# Protein composition of basal tears from male wild-type mice [1-408 of 1225]

Adult male mice that were Pax6+/+ controls had tear fluid taken by capillary from the outer corner of the uninjured right eye, with two animals of the same sex pooled per sample. In mice the lacrimal glands are sexually dimorphic, so the protein content of male tears differs markedly from that of female tears.

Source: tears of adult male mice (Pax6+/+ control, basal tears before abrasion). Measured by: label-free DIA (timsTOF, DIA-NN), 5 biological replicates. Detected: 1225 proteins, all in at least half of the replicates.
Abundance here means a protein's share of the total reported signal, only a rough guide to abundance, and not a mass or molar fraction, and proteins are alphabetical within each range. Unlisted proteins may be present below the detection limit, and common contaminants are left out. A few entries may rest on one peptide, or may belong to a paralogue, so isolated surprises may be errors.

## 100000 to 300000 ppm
Mup4 (Major urinary protein 4)
Obp1a (Odorant-binding protein 1a)
Scgb2b20 (Secretoglobin family 2B member 20)

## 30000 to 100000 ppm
Dnase1 (Deoxyribonuclease-1)
Leg1 (Protein LEG1 homolog)
Lpo (Lactoperoxidase)
Scgb2b24 (Secretoglobin family 2B member 24)
Sh3d21 (SH3 domain-containing protein 21)

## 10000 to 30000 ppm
Aldh3a1 (Aldehyde dehydrogenase, dimeric NADP-preferring)
Ca6 (Carbonic anhydrase 6)
Gsto1 (Glutathione S-transferase omega-1)
Obp1b (Odorant-binding protein 1b)
Scgb2b2 (Secretoglobin family 2B member 2)
Wfdc12 (WAP four-disulfide core domain protein 12)

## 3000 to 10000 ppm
Actb (Actin, cytoplasmic 1)
Agr2 (Anterior gradient protein 2 homolog)
B2m (Beta-2-microglobulin)
Hp (Haptoglobin)
Mup20 (Major urinary protein 20)
Mup5 (Major urinary protein 5)
Psap (Prosaposin)
Qsox1 (Sulfhydryl oxidase 1)
S100a6 (Protein S100-A6)

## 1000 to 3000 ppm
Actbl2 (Beta-actin-like protein 2)
Bmp5 (Bone morphogenetic protein 5)
Cdh3 (Cadherin-3)
Gsta4 (Glutathione S-transferase A4)
H2bc7/H2bc14/H2bc3/… (Histone H2B type 1-F/J/L)
H4c1 (Histone H4)
Hexb (Beta-hexosaminidase subunit beta)
Igkc (Immunoglobulin kappa constant)
Jchain (Immunoglobulin J chain)
Ltf (Lactotransferrin)
Mfge8 (Lactadherin)
Nucb2 (Nucleobindin-2)
P01878 (Ig alpha chain C region)
Ppia (Peptidyl-prolyl cis-trans isomerase A)
Ppib (Peptidyl-prolyl cis-trans isomerase B)
Prdx5 (Peroxiredoxin-5, mitochondrial)
Serpina3k (Serine protease inhibitor A3K)
Sfn (14-3-3 protein sigma)
Stfa1 (Stefin-1)
Tcn2 (Transcobalamin-2)
Tkt (Transketolase)

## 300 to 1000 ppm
Acta2/Actg2 (Actin, aortic smooth muscle)
Actn4 (Alpha-actinin-4)
Adh1 (Alcohol dehydrogenase 1)
Adh7 (All-trans-retinol dehydrogenase [NAD(+)] ADH7)
Anxa2 (Annexin A2)
Aqp5 (Aquaporin-5)
Clu (Clusterin)
Creg1 (Protein CREG1)
Ctsd (Cathepsin D)
Ctsl (Procathepsin L)
Dmbt1 (Scavenger receptor cysteine-rich domain-containing protein DMBT1)
Dnajc3 (DnaJ homolog subfamily C member 3)
Dstn (Destrin)
Eef1a1 (Elongation factor 1-alpha 1)
Epc2 (Enhancer of polycomb homolog 2)
Fam3d (Protein FAM3D)
Fgg (Fibrinogen gamma chain)
Gal3st2 (Galactose-3-O-sulfotransferase 2)
Ganab (Neutral alpha-glucosidase AB)
Gapdh (Glyceraldehyde-3-phosphate dehydrogenase)
Grn (Progranulin)
Gsta3 (Glutathione S-transferase A3)
H2ac4/H2ac6/H2ac7/… (Histone H2A type 1-B)
H3-5/H3c1/H3c2/… (Histone H3.3C)
Hsp90ab1 (Heat shock protein HSP 90-beta)
Hspa1b/Hspa1a (Heat shock 70 kDa protein 1B)
Hspa5 (Endoplasmic reticulum chaperone BiP)
Hspb1 (Heat shock protein beta-1)
Igkv6-17 (Immunoglobulin kappa chain variable 6-17)
Krt19 (Keratin, type I cytoskeletal 19)
Ldha (L-lactate dehydrogenase A chain)
Lgals3 (Galectin-3)
Ly6e (Lymphocyte antigen 6E)
Map1b (Microtubule-associated protein 1B)
Mdh1 (Malate dehydrogenase, cytoplasmic)
Mug1 (Murinoglobulin-1)
Mup1 (Major urinary protein 1)
Mup2 (Major urinary protein 2)
Myh14 (Myosin-14)
Nccrp1 (F-box only protein 50)
Nucb1 (Nucleobindin-1)
Olfml3 (Olfactomedin-like protein 3)
Os9 (Protein OS-9)
P01644 (Ig kappa chain V-V region HP R16.7)
P06330 (Ig heavy chain V region AC38 205.12)
P4hb (Protein disulfide-isomerase)
Pfn1 (Profilin-1)
Pigr (Polymeric immunoglobulin receptor)
Pkm (Pyruvate kinase PKM)
Plet1 (Placenta-expressed transcript 1 protein)
Pnliprp1 (Inactive pancreatic lipase-related protein 1)
Prdx1 (Peroxiredoxin-1)
Prdx6 (Peroxiredoxin-6)
Psca (Prostate stem cell antigen)
Ptgr1 (Prostaglandin reductase 1)
Ptpn1 (Tyrosine-protein phosphatase non-receptor type 1)
Rab1a (Ras-related protein Rab-1A)
Rbp2 (Retinol-binding protein 2)
S100a11 (Protein S100-A11)
Serpinb11 (Serpin B11)
Sil1 (Nucleotide exchange factor SIL1)
Spag9 (C-Jun-amino-terminal kinase-interacting protein 4)
Tgm2 (Protein-glutamine gamma-glutamyltransferase 2)
Tuba1a (Tubulin alpha-1A chain)
Tubb4b (Tubulin beta-4B chain)
Txn (Thioredoxin)
Ywhaz (14-3-3 protein zeta/delta)

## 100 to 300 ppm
A4gnt (Alpha-1,4-N-acetylglucosaminyltransferase)
Abo (Histo-blood group ABO system transferase)
Actr2 (Actin-related protein 2)
Adss2 (Adenylosuccinate synthetase isozyme 2)
Akr1b1 (Aldo-keto reductase family 1 member B1)
Akr1b7 (Aldo-keto reductase family 1 member B7)
Akr1c13 (Aldo-keto reductase family 1 member C13)
Alb (Albumin)
Aldh3b2 (Aldehyde dehydrogenase family 3 member B2)
Aldoa (Fructose-bisphosphate aldolase A)
Anp32a (Acidic leucine-rich nuclear phosphoprotein 32 family member A)
Anxa1 (Annexin A1)
Anxa5 (Annexin A5)
Anxa7 (Annexin A7)
Anxa8 (Annexin A8)
Arf3/Arf1 (ADP-ribosylation factor 3)
Arg1 (Arginase-1)
Arhgdia (Rho GDP-dissociation inhibitor 1)
Arpc2 (Actin-related protein 2/3 complex subunit 2)
Arpc4 (Actin-related protein 2/3 complex subunit 4)
Arpc5 (Actin-related protein 2/3 complex subunit 5)
Atp5f1a (ATP synthase F(1) complex subunit alpha, mitochondrial)
Atp6ap1 (V-type proton ATPase subunit S1)
Atp6ap2 (Renin receptor)
Azgp1 (Zinc-alpha-2-glycoprotein)
Bpifb9a (Vomeromodulin)
Ca3 (Carbonic anhydrase 3)
Calr (Calreticulin)
Cap1 (Adenylyl cyclase-associated protein 1)
Capg (Macrophage-capping protein)
Capn1 (Calpain-1 catalytic subunit)
Capns1 (Calpain small subunit 1)
Capzb (F-actin-capping protein subunit beta)
Cbr2 (Carbonyl reductase [NADPH] 2)
Cdc42 (Cell division control protein 42 homolog)
Cdh1 (Cadherin-1)
Ceacam10 (Cell adhesion molecule CEACAM10)
Ces1d (Carboxylesterase 1D)
Chid1 (Chitinase domain-containing protein 1)
Chst1 (Carbohydrate sulfotransferase 1)
Cic (Protein capicua homolog)
Ckmt1 (Creatine kinase U-type, mitochondrial)
Clic1 (Chloride intracellular channel protein 1)
Cltc (Clathrin heavy chain 1)
Cmpk1 (UMP-CMP kinase)
Col7a1 (Collagen alpha-1(VII) chain)
Cst3 (Cystatin-C)
Cstb (Cystatin-B)
Ctsb (Cathepsin B)
Ctsc (Dipeptidyl peptidase 1)
Ctsz (Cathepsin Z)
Dag1 (Dystroglycan 1)
Dbi (Acyl-CoA-binding protein)
Dnajb9 (DnaJ homolog subfamily B member 9)
Dsp (Desmoplakin)
Eef1g (Elongation factor 1-gamma)
Eef2 (Elongation factor 2)
Egf (Pro-epidermal growth factor)
Eif4a1 (Eukaryotic initiation factor 4A-I)
Eno1 (Alpha-enolase)
Eppk1 (Epiplakin)
Eps8l2 (Epidermal growth factor receptor kinase substrate 8-like protein 2)
Evpl (Envoplakin)
Ezr (Ezrin)
Fabp5 (Fatty acid-binding protein 5)
Fastk (Fas-activated serine/threonine kinase)
Fth1 (Ferritin heavy chain)
G6pdx (Glucose-6-phosphate 1-dehydrogenase X)
Gda (Guanine deaminase)
Gdi2 (Rab GDP dissociation inhibitor beta)
Ggh (Gamma-glutamyl hydrolase)
Gnptg (N-acetylglucosamine-1-phosphotransferase subunit gamma)
Gsta2 (Glutathione S-transferase A2)
Gstm1 (Glutathione S-transferase Mu 1)
Gstp1 (Glutathione S-transferase P 1)
Gyg1 (Glycogenin-1)
H1-3 (Histone H1.3)
H1-4 (Histone H1.4)
Hip1 (Huntingtin-interacting protein 1)
Hsp90b1 (Endoplasmin)
Hspa13 (Heat shock 70 kDa protein 13)
Hspa8 (Heat shock cognate 71 kDa protein)
Htra1 (Serine protease HTRA1)
Hyou1 (Hypoxia up-regulated protein 1)
Idh1 (Isocitrate dehydrogenase [NADP] cytoplasmic)
Ifi202 (Interferon-activable protein 202)
Ighv1-62-3/Ighv1-72 (Ig heavy chain V region 1-62-3)
Igkv7-33 (Ig kappa chain V-I region S107A)
Iqgap1 (Ras GTPase-activating-like protein IQGAP1)
Itgb1bp2 (Integrin beta-1-binding protein 2)
Itih2 (Inter-alpha-trypsin inhibitor heavy chain H2)
Jup (Junction plakoglobin)
Katnal2 (Katanin p60 ATPase-containing subunit A-like 2)
Kdm5d (Lysine-specific demethylase 5D)
Klk1b11 (Kallikrein 1-related peptidase b11)
Klk1b27 (Kallikrein 1-related peptidase b27)
Krt7 (Keratin, type II cytoskeletal 7)
Krt8 (Keratin, type II cytoskeletal 8)
Lcn2 (Neutrophil gelatinase-associated lipocalin)
Lrrc26 (Leucine-rich repeat-containing protein 26)
Mab21l4 (Protein mab-21-like 4)
Man1a1 (Mannosyl-oligosaccharide 1,2-alpha-mannosidase IA)
Man2a1 (Alpha-mannosidase 2)
Map4 (Microtubule-associated protein 4)
Mogs (Mannosyl-oligosaccharide glucosidase)
Muc4 (Mucin-4)
Mup3 (Major urinary protein 3)
Mydgf (Myeloid-derived growth factor)
Myh7b (Myosin-7B)
Myl12b (Myosin regulatory light chain 12B)
Myl6 (Myosin light polypeptide 6)
Niban2 (Protein Niban 2)
Nme2 (Nucleoside diphosphate kinase B)
Nme3 (Nucleoside diphosphate kinase 3)
Nmu (Neuromedin-U)
Nqo1 (NAD(P)H dehydrogenase [quinone] 1)
Nup93 (Nuclear pore complex protein Nup93)
Ostf1 (Osteoclast-stimulating factor 1)
Otub1 (Ubiquitin thioesterase OTUB1)
P01631 (Ig kappa chain V-II region 26-10)
P01675 (Ig kappa chain V-VI region XRPC 44)
P18524 (Ig heavy chain V region RF)
Pam (Peptidyl-glycine alpha-amidating monooxygenase)
Park7 (Parkinson disease protein 7 homolog)
Pcbp1 (Poly(rC)-binding protein 1)
Pcbp2 (Poly(rC)-binding protein 2)
Pdcd6ip (Programmed cell death 6-interacting protein)
Pdia3 (Protein disulfide-isomerase A3)
Pdxk (Pyridoxal kinase)
Pebp1 (Phosphatidylethanolamine-binding protein 1)
Pgam1 (Phosphoglycerate mutase 1)
Pgd (6-phosphogluconate dehydrogenase, decarboxylating)
Pgk1 (Phosphoglycerate kinase 1)
Pglyrp1 (Peptidoglycan recognition protein 1)
Pls3 (Plastin-3)
Plxna3 (Plexin-A3)
Podn (Podocan)
Ppl (Periplakin)
Ppt1 (Palmitoyl-protein thioesterase 1)
Prdx2 (Peroxiredoxin-2)
Prdx4 (Peroxiredoxin-4)
Prss27 (Serine protease 27)
Prss8 (Prostasin)
Psmb1 (Proteasome subunit beta type-1)
Psmb6 (Proteasome subunit beta type-6)
Psme1 (Proteasome activator complex subunit 1)
Psme2 (Proteasome activator complex subunit 2)
Pwwp2b (PWWP domain-containing protein 2B)
Pycard (Apoptosis-associated speck-like protein containing a CARD)
Pygl (Glycogen phosphorylase, liver form)
Rab11b (Ras-related protein Rab-11B)
Rab33b (Ras-related protein Rab-33B)
Rab5c (Ras-related protein Rab-5C)
Rab6a (Ras-related protein Rab-6A)
Rac1 (Ras-related C3 botulinum toxin substrate 1)
Ran (GTP-binding nuclear protein Ran)
Rhoa (Transforming protein RhoA)
Rnase2b (Ribonuclease 2B)
Rnh1 (Ribonuclease inhibitor)
Rpl27 (Large ribosomal subunit protein eL27)
Rps16 (Small ribosomal subunit protein uS9)
Rps6ka1 (Ribosomal protein S6 kinase alpha-1)
S100a10 (Protein S100-A10)
Selenof (Selenoprotein F)
Serpina1b (Alpha-1-antitrypsin 1-2)
Serpinb1a (Leukocyte elastase inhibitor A)
Serpinb5 (Serpin B5)
Sh3bgrl3 (SH3 domain-binding glutamic acid-rich-like protein 3)
Slc25a4 (ADP/ATP translocase 1)
Slc25a5 (ADP/ATP translocase 2)
Smpdl3a (Cyclic GMP-AMP phosphodiesterase SMPDL3A)
Snrpg (Small nuclear ribonucleoprotein G)
Sod1 (Superoxide dismutase [Cu-Zn])
Srpra (Signal recognition particle receptor subunit alpha)
St6galnac2 (Alpha-N-acetylgalactosaminide alpha-2,6-sialyltransferase 2)
Tagln2 (Transgelin-2)
Taldo1 (Transaldolase)
Tmsb4x (Thymosin beta-4)
Tor1b (Torsin-1B)
Tpbg (Trophoblast glycoprotein)
Tpi1 (Triosephosphate isomerase)
Tpm3 (Tropomyosin alpha-3 chain)
Tpp1 (Tripeptidyl-peptidase 1)
Trap1 (Heat shock protein 75 kDa, mitochondrial)
Trim29 (Tripartite motif-containing protein 29)
Tuba4a (Tubulin alpha-4A chain)
Tubb5 (Tubulin beta-5 chain)
Txndc17 (Thioredoxin domain-containing protein 17)
Ubb/Ubc/Rps27a/… (Polyubiquitin-B)
Upk1b (Uroplakin-1b)
Urah (5-hydroxyisourate hydrolase)
Vat1 (Synaptic vesicle membrane protein VAT-1 homolog)
Vcp (Transitional endoplasmic reticulum ATPase)
Vwa5b1 (von Willebrand factor A domain-containing protein 5B1)
Wdr1 (WD repeat-containing protein 1)
Wfdc18 (WAP four-disulfide core domain protein 18)
Ywhab (14-3-3 protein beta/alpha)
Ywhae (14-3-3 protein epsilon)
Ywhaq (14-3-3 protein theta)

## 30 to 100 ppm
Abracl (Costars family protein ABRACL)
Acadm (Medium-chain specific acyl-CoA dehydrogenase, mitochondrial)
Acly (ATP-citrate synthase)
Actr3 (Actin-related protein 3)
Ahcy (Adenosylhomocysteinase)
Akr1b8 (Aldose reductase-related protein 2)
Aldh1a1 (Aldehyde dehydrogenase 1A1)
Anpep (Aminopeptidase N)
Anxa11 (Annexin A11)
Anxa4 (Annexin A4)
Arl6ip5 (PRA1 family protein 3)
Atp5f1b (ATP synthase F(1) complex catalytic subunit beta, mitochondrial)
Atp6v1e1 (V-type proton ATPase subunit E 1)
Atrip (ATR-interacting protein)
B4galnt1 (Beta-1,4 N-acetylgalactosaminyltransferase 1)
Bglap3 (Osteocalcin-related protein)
C1rl (Complement C1r subcomponent-like protein)
Calm1/Calm2/Calm3 (Calmodulin-1)
Capza1 (F-actin-capping protein subunit alpha-1)
Capza2 (F-actin-capping protein subunit alpha-2)
Cct4 (T-complex protein 1 subunit delta)
Cct8 (T-complex protein 1 subunit theta)
Ckap4 (Cytoskeleton-associated protein 4)
Clic3 (Chloride intracellular channel protein 3)
Coro1b (Coronin-1B)
Cotl1 (Coactosin-like protein)
Cpne3 (Copine-3)
Ctnna1 (Catenin alpha-1)
Ctnnbl1 (Beta-catenin-like protein 1)
Ctsa (Lysosomal protective protein)
Cttn (Src substrate cortactin)
Cyfip1 (Cytoplasmic FMR1-interacting protein 1)
Diaph1 (Protein diaphanous homolog 1)
Dpp4 (Dipeptidyl peptidase 4)
Eef1d (Elongation factor 1-delta)
Eif5a (Eukaryotic translation initiation factor 5A-1)
Enpp3 (Ectonucleotide pyrophosphatase/phosphodiesterase family member 3)
Eps8l1 (Epidermal growth factor receptor kinase substrate 8-like protein 1)
Fasn (Fatty acid synthase)
Fgl2 (Fibroleukin)
Galnt10 (Polypeptide N-acetylgalactosaminyltransferase 10)
Galnt7 (N-acetylgalactosaminyltransferase 7)
Gk (Glycerol kinase)
Glod4 (Glyoxalase domain-containing protein 4)
Gmds (GDP-mannose 4,6 dehydratase)
Gnb1 (Guanine nucleotide-binding protein G(I)/G(S)/G(T) subunit beta-1)
Gpd1l (Glycerol-3-phosphate dehydrogenase 1-like protein)
Gpx1 (Glutathione peroxidase 1)
H1-5 (Histone H1.5)
Hexa (Beta-hexosaminidase subunit alpha)
Hint1 (Adenosine 5'-monophosphoramidase HINT1)
Hsp90aa1 (Heat shock protein HSP 90-alpha)
Igkv5-48 (Immunoglobulin kappa variable 5-48)
Lancl1 (Glutathione S-transferase LANCL1)
Lasp1 (LIM and SH3 domain protein 1)
Ldhb (L-lactate dehydrogenase B chain)
Mal2 (Protein MAL2)
Mapk1 (Mitogen-activated protein kinase 1)
Mcfd2 (Multiple coagulation factor deficiency protein 2 homolog)
Mif (Macrophage migration inhibitory factor)
Mvp (Major vault protein)
Myh9 (Myosin-9)
Npepps (Puromycin-sensitive aminopeptidase)
P01680 (Ig kappa chain V-IV region S107B)
P01796 (Ig heavy chain V-III region A4)
Pdlim1 (PDZ and LIM domain protein 1)
Pgls (6-phosphogluconolactonase)
Pkp1 (Plakophilin-1)
Plec (Plectin)
Ppa1 (Inorganic pyrophosphatase)
Psma4 (Proteasome subunit alpha type-4)
Psma7 (Proteasome subunit alpha type-7)
Rab2a (Ras-related protein Rab-2A)
Rab7a (Ras-related protein Rab-7a)
Rap1b (Ras-related protein Rap-1b)
Rbp1 (Retinol-binding protein 1)
Rnpep (Aminopeptidase B)
Rpl23a (Large ribosomal subunit protein uL23)
Rps11 (Small ribosomal subunit protein uS17)
Rps18 (Small ribosomal subunit protein uS13)
Rps3 (Small ribosomal subunit protein uS3)
Rps8 (Small ribosomal subunit protein eS8)
Rps9 (Small ribosomal subunit protein uS4)
Scin (Scinderin)
Slc3a2 (Amino acid transporter heavy chain SLC3A2)
Spcs3 (Signal peptidase complex subunit 3)
Sri (Sorcin)
Tcp1 (T-complex protein 1 subunit alpha)
Tor2a (Torsin-2A)
Tpd52 (Tumor protein D52)
Uba1 (Ubiquitin-like modifier-activating enzyme 1)
Ube2d3 (Ubiquitin-conjugating enzyme E2 D3)
Ube2n (Ubiquitin-conjugating enzyme E2 N)
Ube2v1 (Ubiquitin-conjugating enzyme E2 variant 1)
Upk3bl1 (Uroplakin-3b-like protein 1)
Vdac1 (Non-selective voltage-gated ion channel VDAC1)
Xdh (Xanthine dehydrogenase/oxidase)
Ywhag (14-3-3 protein gamma)

Secretoglobin 2B20 and major urinary protein 4 lead the list, followed by odorant-binding protein 1a, LEG1 homolog and lactoperoxidase. This reflects the male-biased secretion of secretoglobins and lipocalins by the mouse lacrimal gland. WAP domain protein 12 is also among the more abundant proteins.